**E3 ubiquitin-protein ligase UBR1 (Ubr1) in Mus musculus**

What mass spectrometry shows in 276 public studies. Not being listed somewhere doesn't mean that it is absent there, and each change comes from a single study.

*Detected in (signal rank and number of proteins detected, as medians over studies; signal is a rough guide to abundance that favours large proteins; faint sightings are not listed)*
  B16-F10 cells — no. 1200 of 7400 (1 study)
  fetal liver HSPCs — no. 850 of 3800 (1 study)
  MH22a cells — no. 1200 of 6300 (1 study)
  E0771 cells — no. 1300 of 6000 (1 study)
  cancer-associated fibroblasts — no. 1300 of 5500 (1 study)
  glomeruli — no. 1900 of 9700 (1 study)
  cortical astrocytes — no. 1700 of 6500 (1 study)
  muscle stem cells — no. 1800 of 6900 (1 study)
  ML-1 cells — no. 1800 of 7000 (1 study)
  thalamus — no. 2100 of 8800 (1 study)
  B cells — no. 1800 of 6800 (2 studies, 1100 to 2600)
  reticulocytes — no. 1100 of 2000 (1 study)
  tenocytes — no. 1900 of 6200 (1 study)
  round spermatids — no. 2000 of 6100 (2 studies, 760 to 3200)
  preosteoclasts — no. 1900 of 5600 (1 study)
  kidney glomerulus — no. 2400 of 8800 (1 study)
  Th17 cells — no. 2100 of 6000 (1 study)
  lymph node T cells — no. 2400 of 7000 (1 study)
  liver endothelial cells — no. 1800 of 4100 (1 study)
  quadriceps muscle — no. 1900 of 4200 (2 studies, 1500 to 2300)
  midbrain — no. 2100 of 5100 (1 study)
  mesangial cells — no. 1700 of 3500 (1 study)
  spinal cord neural stem cells — no. 2200 of 5400 (1 study)
  pre-B cells — no. 1700 of 3100 (1 study)
  nucleus accumbens — no. 2200 of 5400 (1 study)
  cortical neurons (Mus musculus with West Nile virus) — no. 2100 of 4800 (1 study)
  liver sinusoidal endothelial cells — no. 2500 of 6500 (1 study)
  naive CD4+ T cells — no. 2000 of 4200 (2 studies)
  activated B cells — no. 2800 of 7800 (2 studies, 1900 to 3600)
  embryo head — no. 2800 of 7400 (1 study)
  diaphragm — no. 2500 of 6100 (1 study)
  cerebral cortex — no. 2700 of 6700 (6 studies, 1800 to 4300)
  colon epithelial cells — no. 2900 of 7700 (1 study)
  dentate gyrus — no. 2300 of 4700 (1 study)
  BV-2 cells — no. 2600 of 6200 (3 studies, 890 to 4900)
  spinal cord stem cell cultures — no. 2400 of 4900 (1 study)
  skeletal muscle — no. 2100 of 3800 (5 studies, 1000 to 4200)
  B16 cells — no. 2600 of 5600 (1 study)
  retina — no. 2800 of 6700 (2 studies, 1700 to 4000)
  Th2 cells — no. 2900 of 7200 (2 studies)
  NSC-34 cells — no. 2800 of 6300 (1 study)
  striatum — no. 2800 of 6500 (5 studies, 1700 to 4500)
  calvarial osteoblasts — no. 2400 of 4800 (1 study)
  posterior presomitic mesoderm — no. 3000 of 7400 (1 study)
  anterior presomitic mesoderm — no. 3100 of 7500 (1 study)
  somites — no. 3100 of 7500 (1 study)
  glomerular endothelial cells — no. 2200 of 4000 (1 study)
  N9 microglia — no. 2800 of 6300 (1 study)
  LLC cells — no. 2600 of 5500 (1 study)
  fibroblasts — no. 3200 of 7900 (1 study)
  blood progenitor cells — no. 3300 of 8300 (1 study)
  Ba/F3 cells — no. 2600 of 5300 (2 studies, 2600 to 2700)
  gastruloids — no. 2600 of 5000 (1 study)
  lung fibroblasts — no. 3100 of 7100 (1 study)
  cerebellum — no. 3100 of 6700 (4 studies, 2600 to 4600)
  bEnd.3 cells — no. 2700 of 5300 (2 studies, 2400 to 3100)
  podocytes — no. 2800 of 5500 (2 studies, 2400 to 3100)
  gastrocnemius muscle — no. 2400 of 4100 (3 studies, 2200 to 2400)
  pericytes — no. 2700 of 5000 (1 study)
  embryonic fibroblasts — no. 3200 of 6900 (12 studies, middle half 2600 to 3800)
  spleen B cells — no. 2900 of 5900 (2 studies, 2900 to 3000)
  glomerulus — no. 2800 of 5100 (2 studies, 2600 to 2900)
  embryo — no. 2900 of 5700 (1 study)
  hypothalamus — no. 3000 of 6200 (6 studies, 2100 to 3900)
  Hepa 1-6 cells — no. 3400 of 7800 (1 study)
  lung — no. 3100 of 6300 (13 studies, middle half 2500 to 3700)
  muscle — no. 2300 of 3500 (1 study)
  testis — no. 3200 of 6600 (6 studies, 770 to 4900)
  bone marrow-derived macrophages — no. 3100 of 6300 (3 studies, 2700 to 3200)
  C2C12 cells — no. 3100 of 6100 (2 studies, 1400 to 4700)
  liver — no. 3300 of 6900 (20 studies, middle half 2900 to 4600)
  T cells — no. 3300 of 6800 (2 studies, 2800 to 3800)
  forebrain — no. 3500 of 7600 (1 study)
  dorsal root ganglion — no. 3500 of 7900 (3 studies, 1600 to 4700)
  pancreas — no. 2900 of 5300 (2 studies, 1100 to 4700)
  brain — no. 3100 of 6000 (25 studies, middle half 2200 to 3600)
  hepatoma cells — no. 3800 of 8600 (1 study)
  cortex — no. 3000 of 5400 (2 studies, 2700 to 3300)
  C2C12 myotubes — no. 2500 of 3600 (1 study)
  naive CD8+ T cells — no. 2800 of 4700 (2 studies, 2100 to 3500)
  heart — no. 2900 of 5100 (8 studies, middle half 2300 to 3800)
  thoracic aorta — no. 3600 of 7900 (1 study)
  hippocampus — no. 3000 of 5200 (19 studies, middle half 2400 to 3200)
  NIH-3T3 cells — no. 3300 of 6200 (4 studies, 1200 to 4000)
  large intestine — no. 3500 of 7300 (1 study)
  subcutaneous adipose tissue — no. 3900 of 8700 (1 study)
  RAW264.7 cells — no. 3100 of 5500 (2 studies, 2000 to 4300)
  prefrontal cortex — no. 3200 of 5600 (4 studies, 2000 to 3400)
  kidney — no. 3300 of 6200 (10 studies, middle half 2800 to 3900)
  head — no. 3200 of 5800 (1 study)
  bone marrow — no. 3700 of 7600 (2 studies, 3300 to 4100)
  embryonic stem cells — no. 3300 of 6000 (10 studies, middle half 2800 to 3800)
  soleus muscle — no. 3000 of 5100 (2 studies, 2700 to 3300)
  neuroblastoma tumor — no. 3900 of 8200 (2 studies, 3400 to 4300)
  natural killer cells — no. 2900 of 4600 (1 study)
  activated CD4+ T cells — no. 2900 of 4600 (2 studies, 2700 to 3100)
  epididymal white adipose tissue — no. 2900 of 4400 (1 study)
  spleen — no. 3900 of 7800 (8 studies, middle half 3300 to 5400)
  CD4+ T cells — no. 3700 of 7100 (5 studies, 2800 to 5000)
  corpus callosum — no. 3200 of 5100 (2 studies, 2700 to 3600)
  IMG microglial cells — no. 3900 of 7700 (2 studies, 3700 to 4100)
  brown adipose tissue — no. 3500 of 6300 (2 studies, 2300 to 4700)
  heart left ventricle — no. 3200 of 5100 (1 study)
  brain endothelial cells — no. 3600 of 6400 (2 studies, 3100 to 4100)
  visceral adipose tissue — no. 4300 of 8700 (1 study)
  primary myoblasts — no. 3500 of 6000 (1 study)
  bone marrow inflammatory monocytes — no. 3800 of 6700 (1 study)
  right atrium — no. 3400 of 5500 (2 studies, 3200 to 3600)
  neural retina — no. 3600 of 6200 (2 studies, 2700 to 4600)
  left atrium — no. 3400 of 5300 (2 studies, 3200 to 3500)
  ovary — no. 3600 of 5900 (1 study)
  cytotoxic T cells — no. 3900 of 6700 (4 studies, 3800 to 3900)
  neocortex — no. 3400 of 5100 (1 study)
  right ventricle — no. 3400 of 5100 (1 study)
  immortalized bone marrow-derived macrophages — no. 3800 of 6300 (1 study)
  marginal zone B cells — no. 3400 of 4900 (1 study)
  sciatic nerve — no. 3900 of 6700 (4 studies, 1300 to 4600)
  splenic marginal zone B cells — no. 3400 of 4900 (1 study)
  lung tumor — no. 3600 of 5500 (1 study)
  cardiomyocytes — no. 3700 of 5800 (2 studies, 3500 to 3800)
  microglia — no. 4000 of 7000 (3 studies, 4000 to 4600)
  γδT17 cells — no. 3800 of 6100 (1 study)
  BMA3.1A7 cells — no. 3600 of 5500 (1 study)
  thymus — no. 4400 of 8000 (1 study)
  spinal cord macrophages — no. 4500 of 8400 (1 study)
  CD8+ T cells — no. 4100 of 6800 (7 studies, 2100 to 4300)
  cortical neurons — no. 4000 of 6500 (4 studies, 2100 to 4100)
  hippocampal neurons — no. 4300 of 7300 (2 studies, 3900 to 4700)
  pluripotent stem cells — no. 4200 of 7000 (1 study)
  colon — no. 4900 of 8800 (3 studies, 2200 to 6400)
  primary neurons — no. 5100 of 9200 (1 study)
  stomach — no. 4700 of 7700 (3 studies, 3300 to 4800)
  MIN6 cells — no. 4900 of 8300 (1 study)
  blood myeloid cells — no. 4200 of 6000 (1 study)
  gonadal adipose tissue — no. 4400 of 6400 (1 study)
  MutuDC cells — no. 4500 of 6400 (1 study)
  pancreatic islets — no. 4700 of 7000 (2 studies, 3800 to 5700)
  pancreatic cancer cells — no. 4800 of 7100 (1 study)

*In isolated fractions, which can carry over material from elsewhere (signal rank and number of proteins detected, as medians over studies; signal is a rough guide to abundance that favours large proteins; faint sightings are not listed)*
  gastrocnemius muscle, soluble fraction — no. 640 of 4300 (1 study)
  lung, extracellular vesicles — no. 790 of 3600 (1 study)
  bone marrow, membranes — no. 1600 of 8500 (1 study)
  primary myoblasts, cytoplasm — no. 1100 of 3800 (1 study)
  embryonic stem cells, chromatin — no. 1700 of 7900 (1 study)
  cerebral cortex, synaptoneurosomes — no. 2000 of 8600 (1 study)

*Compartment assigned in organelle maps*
  cytoplasm — liver

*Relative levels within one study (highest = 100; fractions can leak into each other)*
  mesangial cells 100, glomerular endothelial cells 63, podocytes 43
  brain 100, liver 56, kidney 54
  dorsal root ganglion 100, dorsal spinal cord 30, sciatic nerve 20

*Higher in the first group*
  day 3 vs day 0 of reprogramming, wild-type, in mouse embryonic fibroblasts and early iPSC colonies during reprogramming with Yamanaka factors: 2-fold (n=3)
  day 3 vs day 0 of reprogramming, CYLD-deficient, in mouse embryonic fibroblasts and early iPSC colonies during reprogramming with Yamanaka factors: 2-fold (n=3)
  serum/LIF steady state vs 2iL ground state, in mouse E14Tg2a embryonic stem cells: 2.3-fold (n=3)
  2iL to serum/LIF for 1 day vs 2iL, in mouse E14Tg2a embryonic stem cells: 1.7-fold (n=3)
  2iL to serum/LIF for 3 days vs 2iL, in mouse E14Tg2a embryonic stem cells: 1.6-fold (n=3)
  ethanol vs untreated, in wild-type cells, in mouse kidney medullary (KM) cells: quantified only in WT EtOH (n=3)
  ethanol vs untreated, in Bbs4 knockout cells, in mouse kidney medullary (KM) cells: quantified only in Bbs4 KO EtOH (n=3)
  Ndufs4 knockout vs non-targeting control, in allograft tumors of mouse melanoma cells grown in C57BL/6 mice: 1.3-fold (n=4)
  early pachytene vs zygotene spermatocytes, in sorted male germ cells from mouse testis: quantified only in Early pachytene (n=3)

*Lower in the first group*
  activated vs naive, in primary B cells from mouse lymph nodes: 1.8-fold (n=3)
  anti-CD40 + IL-4 (40 h) vs naive, in B cells purified from lymph nodes of adult C57BL/6 mice: 1.8-fold (n=3)
  anti-IgM + anti-CD40 + IL-4 (40 h) vs naive, in B cells purified from lymph nodes of adult C57BL/6 mice: 1.6-fold (n=3)
  anti-IgM + IL-4 (40 h) vs naive, in B cells purified from lymph nodes of adult C57BL/6 mice: 1.7-fold (n=3)
  DSS colitis day 10 vs healthy, in decellularized extracellular matrix of colon from mice: 2.9-fold (n=5)
  CYLD-deficient vs wild-type, day 3 of reprogramming, in mouse embryonic fibroblasts and early iPSC colonies during reprogramming with Yamanaka factors: 1.6-fold (n=3)
  CYLD-deficient vs wild-type, day 4 of reprogramming, in mouse embryonic fibroblasts and early iPSC colonies during reprogramming with Yamanaka factors: 1.6-fold (n=3)
  6-AN/Cys@ZIF-8 (24 h) vs untreated, in mouse Hepa1-6 hepatoma cells: 1.7-fold (n=4)
  CMTR1 conditional knockout (Emx1-Cre) vs wild type, in hippocampus of 10-week-old male mice: 1.4-fold (n=4)
  IL-4 vs untreated, in cultured primary mouse mast cells: 1.8-fold (n=4)
  IgE and IL-4 vs untreated, in cultured primary mouse mast cells: 2.4-fold (n=4)
  IgE and IL-33 vs untreated, in cultured primary mouse mast cells: 1.6-fold (n=4)
  IL-4 and IL-33 vs untreated, in cultured primary mouse mast cells: 1.9-fold (n=4)
  IgE, IL-4 and IL-33 vs untreated, in cultured primary mouse mast cells: 1.6-fold (n=4)

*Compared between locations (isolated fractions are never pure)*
  dorsal spinal cord vs dorsal root ganglia, in Mus musculus: 3.2-fold lower (n=6)
  kidney vs brain, in Mus musculus: 1.9-fold lower (n=2)
  kidney vs brain, in Mus musculus: 1.4-fold lower (n=2)
  liver vs brain, in Mus musculus: 1.8-fold lower (n=2)
  liver vs brain, in Mus musculus: 1.4-fold lower (n=2)
  lung vs liver, ZT7, in Mus musculus nuclear extract: 1.9-fold higher (n=3)
  mesangial cells vs endothelial cells, in Mus musculus: 1.6-fold higher (n=5)

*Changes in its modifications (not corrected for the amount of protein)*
  S15 phosphorylation (O70481): JAK2 V617F vs wild-type JAK2, both untreated, in mouse Ba/F3 pro-B cells expressing JAK2: quantified only in V617F untreated (n=4)
  S15 phosphorylation (O70481): ruxolitinib and EPO vs EPO alone, wild-type JAK2, in mouse Ba/F3 pro-B cells expressing JAK2: quantified only in WT RUX+EPO (n=4)
  S15 phosphorylation (O70481): Ybx1 shRNA knockdown vs non-targeting shRNA, in mouse Ba/F3 pro-B cells expressing JAK2 V617F: 1.5-fold lower (n=4)
  S15 phosphorylation (O70481): 32 °C vs 37 °C, both in 350 mOsm/l medium, in quiescent primary lung fibroblasts from mice, grown to confluence in culture: 1.4-fold higher (n=2)